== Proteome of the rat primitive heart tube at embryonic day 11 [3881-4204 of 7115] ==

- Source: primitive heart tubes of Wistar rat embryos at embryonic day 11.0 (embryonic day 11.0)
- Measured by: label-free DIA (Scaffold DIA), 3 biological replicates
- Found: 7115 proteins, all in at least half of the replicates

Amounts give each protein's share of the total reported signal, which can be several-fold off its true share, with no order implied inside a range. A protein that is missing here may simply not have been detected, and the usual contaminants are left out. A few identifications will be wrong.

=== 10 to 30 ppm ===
Abcc1 (Multidrug resistance-associated protein 1); Abhd11 (Abhydrolase domain-containing 11); Acot2 (Acyl-coenzyme A thioesterase 2, mitochondrial); Afap1l1 (Actin filament-associated protein 1-like 1); Akr1e2 (1,5-anhydro-D-fructose reductase); Arhgap12 (Rho GTPase-activating protein 12); Arhgap6 (Rho GTPase-activating protein 6); Arpc3 (Actin-related protein 2/3 complex subunit 3); Atpaf1 (ATP synthase mitochondrial F1 complex assembly factor 1); Aurka (Aurora kinase A); Birc5 (Baculoviral IAP repeat-containing protein 5); Ccdc8 (Coiled-coil domain-containing protein 8).
Cdk5rap1 (Mitochondrial tRNA methylthiotransferase CDK5RAP1); Derpc (Decreased expression in renal and prostate cancer protein); Dhcr24 (Delta(24)-sterol reductase); Dock11 (Dedicator of cytokinesis 11); Dpcd (Protein DPCD); Gemin8 (Gem (nuclear organelle)-associated protein 8); Hint3 (Adenosine 5'-monophosphoramidase HINT3); Hs1bp3 (HCLS1-binding protein 3); Hspa12b (Heat shock protein family A (Hsp70) member 12B); Ift74 (Intraflagellar transport 74); Ikbip (Inhibitor of nuclear factor kappa-B kinase-interacting protein); Inpp5b (Phosphoinositide 5-phosphatase).
Lrrc41 (Leucine-rich repeat-containing protein 41); Lrrc57 (Leucine-rich repeat-containing protein 57); Med4 (Mediator of RNA polymerase II transcription subunit 4); Meis1 (Meis homeobox 1); Mical1 ([F-actin]-monooxygenase MICAL1); Mrps21 (Mitochondrial ribosomal protein S21); Nmnat1 (Nicotinamide-nucleotide adenylyltransferase); Nrk (Nik-related kinase); Nsun6 (NOL1/NOP2/Sun domain family, member 6 (Predicted)); Patl1 (Protein PAT1 homolog 1); Pdcd6 (Programmed cell death protein 6); Pggt1b (Geranylgeranyl transferase type-1 subunit beta).
Phf14 (PHD finger protein 14); Rmnd5a (RING-type E3 ubiquitin transferase); Rnf219 (ORC ubiquitin ligase 1); Snx9 (Sorting nexin); Synrg (Synergin gamma); Taf4 (TATA-box binding protein associated factor 4); Tbc1d23 (TBC1 domain family member 23); Tnrc6a (Trinucleotide repeat-containing adaptor 6A); Trim27 (Trim27 protein); Trmt5 (tRNA (guanine(37)-N1)-methyltransferase); Ttc13 (Tetratricopeptide repeat domain 13); Ttc4 (Tetratricopeptide repeat domain 4).
Ttgn1 (Trans-Golgi network integral membrane protein TGN38); Vps11 (Vacuolar protein sorting-associated protein 11 homolog); Xpnpep3 (Xaa-Pro aminopeptidase 3).

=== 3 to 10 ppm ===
A0A0G2JZJ9 (Complex I-15 kDa); A0A0G2K4W2 (Transcription factor BTF3); Adam19 (ADAM metallopeptidase domain 19); Adar (Double-stranded RNA-specific adenosine deaminase); Akt2 (RAC-beta serine/threonine-protein kinase); Alas2 (5-aminolevulinate synthase, erythroid-specific, mitochondrial); Alkbh5 (RNA demethylase ALKBH5); Ankrd11 (Ankyrin repeat domain 11); Ankrd44 (Ankyrin repeat domain 44); Antxr2 (Anthrax toxin receptor); Aqp1 (Aquaporin-1); Arg1 (Arginase-1); Arid4b (AT-rich interactive domain-containing protein 4B); Arpin (Arpin); Asah1 (Acid ceramidase); Asap2 (ArfGAP with SH3 domain, ankyrin repeat and PH domain 2); Asb6 (Ankyrin repeat and SOCS box-containing 6); Ascc2 (Activating signal cointegrator 1 complex subunit 2); Atg2a (Autophagy-related 2A); Atp6v1d (V-type proton ATPase subunit D); B4gat1 (Beta-1,4-glucuronyltransferase 1); Bckdk (Branched-chain alpha-ketoacid dehydrogenase kinase); Bend3 (BEN domain-containing 3); Bex1 (Protein BEX1); Bri3bp (BRI3-binding protein); Bsdc1 (BSD domain-containing 1); Bub1 (BUB1 mitotic checkpoint serine/threonine kinase); Bud13 (BUD13 homolog); Cacul1 (CDK2-associated and cullin domain-containing protein 1).
Calcoco1 (Calcium-binding and coiled-coil domain-containing protein 1); Camk2g (Calcium/calmodulin-dependent protein kinase type II subunit gamma); Carmil1 (Capping protein regulator and myosin 1 linker 1); Ccdc86 (Coiled-coil domain-containing protein 86); Ccna2 (Cyclin-A2); Ccnh (Cyclin-H); Cd3eap (CD3e molecule associated protein); Cdca5 (Cell division cycle-associated 5); Cdca8 (Borealin); Cdk12 (Cyclin-dependent kinase 12); Cdk5 (Cyclin-dependent kinase 5); Chuk (Inhibitor of nuclear factor kappa-B kinase subunit alpha); Ciao1 (Probable cytosolic iron-sulfur protein assembly protein CIAO1); Ciao2a (Cytosolic iron-sulfur assembly component 2A); Cks2 (Cyclin-dependent kinases regulatory subunit); Clk3 (Dual specificity protein kinase CLK3); Clptm1l (CLPTM1-like); Cmtr1 (Cap-specific mRNA (nucleoside-2'-O-)-methyltransferase 1); Cntfr (Ciliary neurotrophic factor receptor subunit alpha); Cobll1 (Cordon-bleu WH2 repeat protein-like 1); Cog6 (Conserved oligomeric Golgi complex subunit 6); Commd4 (COMM domain containing 4 (Predicted), isoform CRA_c); Copz2 (Coatomer subunit zeta); Cox7a2 (Cytochrome c oxidase subunit 7A2, mitochondrial); Ctif (Cap-binding complex-dependent translation initiation factor); Ctps2 (CTP synthase 2); Cybc1 (Cytochrome b-245 chaperone 1); Dapk3 (Death-associated protein kinase 3); Dennd4c (DENN domain-containing 4C).
Dmap1 (DNA methyltransferase 1-associated protein 1); Dnajc21 (DnaJ heat shock protein family (Hsp40) member C21); Dnajc5 (DnaJ homolog subfamily C member 5); Dnm3 (Dynamin-3); Dock5 (Dedicator of cytokinesis 5); Dtl (Denticleless E3 ubiquitin protein ligase homolog); E2f4 (E2F transcription factor 4); Echdc1 (Ethylmalonyl-CoA decarboxylase); Edem3 (alpha-1,2-Mannosidase); Eef2k (Eukaryotic elongation factor 2 kinase); Efemp2 (EGF-containing fibulin extracellular matrix protein 2); Eif1ad (Probable RNA-binding protein EIF1AD); Elmo2 (Engulfment and cell motility 2, ced-12 homolog (C. elegans), isoform CRA_b); Elp4 (Elongator complex protein 4); Epb41l5 (Band 4.1-like protein 5); Epha7 (Ephrin type-A receptor 7); Ethe1 (ETHE1, persulfide dioxygenase); Evl (Ena/VASP-like protein); Ext2 (Exostosin glycosyltransferase 2); Eya3 (Eyes absent homolog); Fam98c (Family with sequence similarity 98, member C); Fancd2 (Fanconi anemia group D2 protein homolog); Fem1b (Protein fem-1 homolog B); Fignl1 (Fidgetin-like protein 1); Fndc3b (Fibronectin type III domain-containing 3B); Fras1 (Fraser extracellular matrix complex subunit 1); Gba (Glucosylceramidase); Gemin6 (Gem (Nuclear organelle) associated protein 6, isoform CRA_a); Gigyf1 (GRB10-interacting GYF protein 1).
Gla (Alpha-galactosidase); Gldc (Glycine cleavage system P protein); Gosr1 (Golgi SNAP receptor complex member 1); Grn (Progranulin); Gtf2h4 (General transcription factor IIH subunit 4); Gucy1a1 (Guanylate cyclase soluble subunit alpha-1); Haus5 (HAUS augmin-like complex, subunit 5); Hdac3 (Histone deacetylase 3); Hebp2 (Heme binding protein 2 (Predicted), isoform CRA_b); Hectd2 (HECT domain E3 ubiquitin protein ligase 2); Hexa (Beta-hexosaminidase subunit alpha); Hmg20a (High mobility group 20A); Hmox1 (Heme oxygenase 1); Hpf1 (Histone PARylation factor 1); Hscb (HscB mitochondrial iron-sulfur cluster co-chaperone); Hsdl2 (Hydroxysteroid dehydrogenase-like protein 2); Ibtk (Inhibitor of Bruton tyrosine kinase); Ica1 (Islet cell autoantigen 1); Ift27 (Intraflagellar transport 27); Inpp5f (Inositol polyphosphate-5-phosphatase F); Ints12 (Integrator complex subunit 12); Ints6 (Integrator complex subunit 6); Irf3 (Interferon regulatory factor 3); Isca2 (Iron-sulfur cluster assembly 2); Kctd10 (BTB/POZ domain-containing adapter for CUL3-mediated RhoA degradation protein 3); Kyat1 (Kynurenine--oxoglutarate transaminase 1); L1td1 (LINE-1 type transposase domain-containing 1); Lamp2 (Lysosome-associated membrane glycoprotein 2); Lemd3 (LEM domain-containing 3).
Lifr (Leukemia inhibitory factor receptor); Lmcd1 (LIM and cysteine-rich domains 1); LOC681282 (Similar to human chromosome 8 open reading frame 33); LOC683897 (Similar to Protein C6orf203); Loxl2 (Lysyl oxidase homolog 2); Lrp2 (Low-density lipoprotein receptor-related protein 2); Lrrc45 (Leucine-rich repeat-containing 45); Man2c1 (Alpha-mannosidase 2C1); Max (Protein max); Mcrip2 (MAPK-regulated co-repressor-interacting protein 2); Med16 (Mediator of RNA polymerase II transcription subunit 16); Mef2a (Myocyte-specific enhancer factor 2A); Melk (Maternal embryonic leucine zipper kinase); Mettl14 (Methyltransferase-like 14); Mettl7a (Methyltransferase like 7A, isoform CRA_b); Mex3a (Mex-3 RNA binding family member A); Mme (Neprilysin); Mphosph6 (LOC686999 protein); Mrm3 (Mitochondrial rRNA methyltransferase 3); Mrpl34 (39S ribosomal protein L34, mitochondrial); Mrps6 (Mitochondrial ribosomal protein S6); Mtmr4 (Protein-tyrosine-phosphatase); Mtmr6 (Phosphatidylinositol-3,5-bisphosphate 3-phosphatase MTMR6); Naa16 (N(alpha)-acetyltransferase 16, NatA auxiliary subunit); Nanp (N-acylneuraminate-9-phosphatase); Naxd (ATP-dependent (S)-NAD(P)H-hydrate dehydratase); Nfkb2 (Nuclear factor kappa B subunit 2); Nhlrc2 (NHL repeat containing 2 (Predicted)); Nhp2 (Ribonucloprotein).
Nkx2-5 (Homeobox protein Nkx-2.5); Nme7 (Nucleoside diphosphate kinase homolog 7); Nsdhl (Sterol-4-alpha-carboxylate 3-dehydrogenase, decarboxylating); Nudt4 (Diphosphoinositol polyphosphate phosphohydrolase 2); Oplah (5-oxoprolinase); Oxnad1 (Oxidoreductase NAD-binding domain containing 1 (Predicted), isoform CRA_b); Palm3 (Paralemmin 3); Pam16 (Presequence translocase-associated motor 16); Parl (Presenilin-associated rhomboid-like protein, mitochondrial); Pex14 (Peroxisomal membrane protein PEX14); Phf10 (PHD finger protein 10); Pi4kb (Phosphatidylinositol 4-kinase beta); Pigt (Phosphatidylinositol glycan anchor biosynthesis, class T); Plekhf2 (Pleckstrin homology and FYVE domain-containing 2); Plpbp (Pyridoxal phosphate homeostasis protein); Plxna2 (Plexin A2); Plxnb1 (Plexin B1); Pmf1 (Polyamine-modulated factor 1); Pnpo (Pyridoxine-5'-phosphate oxidase); Poglut3 (Protein O-glucosyltransferase 3); Pole2 (DNA polymerase epsilon subunit); Polr3e (Polymerase (RNA) III (DNA directed) polypeptide E (Predicted)); Ppil2 (RING-type E3 ubiquitin transferase); Ppp1r9b (Neurabin-2); Ppp2r2d (Serine/threonine-protein phosphatase 2A 55 kDa regulatory subunit B delta isoform); Prepl (Prolyl endopeptidase-like); Prkaa2 (5'-AMP-activated protein kinase catalytic subunit alpha-2); Prox1 (Prospero homeobox 1); Purb (Transcriptional regulator protein Pur-beta).
Q505I4 (UPF0235 protein C15orf40 homolog); Qrsl1 (Glutamyl-tRNA(Gln) amidotransferase subunit A, mitochondrial); Rab3a (Ras-related protein Rab-3A); Rab3c (Ras-related protein Rab-3C); Ramac (RNA guanine-7 methyltransferase-activating subunit); Rbck1 (RanBP-type and C3HC4-type zinc finger-containing protein 1); Rcbtb1 (RCC1 and BTB domain-containing protein 1); Rfk (Riboflavin kinase); Rnf2 (E3 ubiquitin-protein ligase RING2); Rpp38 (Ribonuclease P/MRP 38 subunit (Human)); Rusf1 (RUS family member 1); Samd4a (Protein Smaug homolog 1); Sdf2 (Stromal cell derived factor 2 (Predicted), isoform CRA_b); Sdf2l1 (Stromal cell-derived factor 2-like 1); Sdk2 (Sidekick cell adhesion molecule 2); Selenon (Selenoprotein N); Selenos (Selenoprotein S); Sema4c (Sema domain, immunoglobulin domain (Ig), transmembrane domain (TM) and short cytoplasmic domain, (Semaphorin) 4C (Predicted)); Senp3 (SUMO-specific peptidase 3); Senp6 (SUMO-specific peptidase 6); Septin9 (Septin-9); Serpinb1a (Leukocyte elastase inhibitor A); Serpind1 (Heparin cofactor 2); Setd1a (SET domain-containing 1A, histone lysine methyltransferase); Sh3pxd2a (SH3 and PX domains 2A); Shcbp1 (SHC-binding and spindle-associated 1); Shoc2 (Leucine-rich repeat protein SHOC-2); Sike1 (Suppressor of IKBKE 1); Sirt5 (NAD-dependent protein deacylase sirtuin-5, mitochondrial).
Slc27a4 (Solute carrier family 27 (Fatty acid transporter), member 4); Slc30a7 (Zinc transporter 7); Slc38a1 (Sodium-coupled neutral amino acid symporter 1); Slfn13 (Schlafen family member 13); Slu7 (Pre-mRNA-splicing factor SLU7); Smap1 (Small ArfGAP 1); Smarca2 (SWI/SNF-related, matrix-associated, actin-dependent regulator of chromatin, subfamily a, member 2); Smg7 (SMG7 nonsense mediated mRNA decay factor); Snx7 (RCG28719); Spc25 (Kinetochore protein Spc25); Specc1 (Sperm antigen with calponin homology and coiled-coil domains 1); Spout1 (RCG45649, isoform CRA_a); Srp19 (Signal recognition particle 19); Srrm1 (Serine and arginine repetitive matrix 1); Stx17 (Syntaxin-17); Stx18 (Syntaxin-18); Stx8 (Syntaxin-8); Suds3 (SDS3 homolog, SIN3A corepressor complex component); Sumf2 (Sulfatase-modifying factor 2); Sun2 (Sad1 and UNC84 domain-containing 2); Suv39h1l1 (Histone-lysine N-methyltransferase); Taf6l (TAF6-like RNA polymerase II, p300/CBP-associated factor (PCAF)-associated factor (Predicted)); Tanc2 (Protein TANC2); Tapt1 (Transmembrane anterior posterior transformation 1); Tasor (Transcription activation suppressor); Tceal1 (Transcription elongation factor A protein-like 1); Tdrd3 (Tudor domain-containing protein 3); Tenm4 (Teneurin transmembrane protein 4); Tex30 (Testis-expressed 30).
Thoc7 (THO complex subunit 7 homolog); Tm9sf1 (Transmembrane 9 superfamily member 1); Tmem30a (Cell cycle control protein 50A); Tmem9 (Tmem9 protein); Tomm22 (Mitochondrial import receptor subunit TOM22 homolog); Topbp1 (DNA topoisomerase II-binding protein 1); Tpmt (Thiopurine S-methyltransferase); Trio (Triple functional domain protein); Trip4 (Thyroid hormone receptor interactor 4); Trmt10a (tRNA methyltransferase 10 homolog A); Trmt1l (tRNA (guanine(27)-N(2))-dimethyltransferase); Tsen54 (RCG32786, isoform CRA_b); Tsr2 (Pre-rRNA-processing protein TSR2 homolog); Ttc5 (Tetratricopeptide repeat protein 5); Ttf2 (Transcription termination factor 2); Tti1 (Similar to KIAA0406-like protein (Predicted)); Tubb2a (Tubulin beta-2A chain); Ubac1 (Ubiquitin-associated domain-containing protein 1); Ube2d1 (Ubiquitin-conjugating enzyme E2 D1); Ube2h (Ubiquitin-conjugating enzyme E2H); Ube2q1 (Ubiquitin-conjugating enzyme E2 Q1); Upp1 (Uridine phosphorylase); Usp16 (Ubiquitin carboxyl-terminal hydrolase 16); Usp34 (Ubiquitinyl hydrolase 1); Usp36 (Ubiquitin specific protease 36 (Predicted)); Vamp7 (Vesicle-associated membrane protein 7); Vps37b (VPS37B subunit of ESCRT-I); Vps50 (Syndetin); Wdfy3 (WD repeat and FYVE domain-containing 3).
Wdr62 (WD repeat domain 62); Wrnip1 (ATPase WRNIP1); Xxylt1 (Xyloside xylosyltransferase 1); Yeats4 (YEATS domain containing 4 (Predicted), isoform CRA_b); Yipf3 (Protein YIPF3); Zdhhc20 (Palmitoyltransferase); Zfp644 (Zinc finger protein 644); Zfyve1 (Zinc finger FYVE-type-containing 1); Zmiz1 (Retinoic acid induced 17 (Predicted)); Zng1 (Zinc-regulated GTPase metalloprotein activator 1); Zyg11b (Zyg-11 family member B, cell cycle regulator); Zzef1 (Zinc finger ZZ-type and EF-hand domain-containing 1).